**PE O-35:2**

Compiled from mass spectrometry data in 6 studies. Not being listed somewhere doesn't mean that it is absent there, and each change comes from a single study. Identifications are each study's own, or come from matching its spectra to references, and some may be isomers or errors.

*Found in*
skeletal muscle (Danio rerio) [1 study]
K562 cells (Homo sapiens) [1 study]
blood plasma (Homo sapiens) [1 study]
epididymal adipose tissue (Mus musculus) [1 study]
cerebral cortex (Mus musculus) [1 study]
liver (Mus musculus) [1 study]
skeletal muscle (Mus musculus) [1 study]
lung (Rattus norvegicus) [1 study]

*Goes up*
femoral muscle of male C57BL/6J mice; aged (112 weeks) vs young (8 weeks): 3.4× (n=5)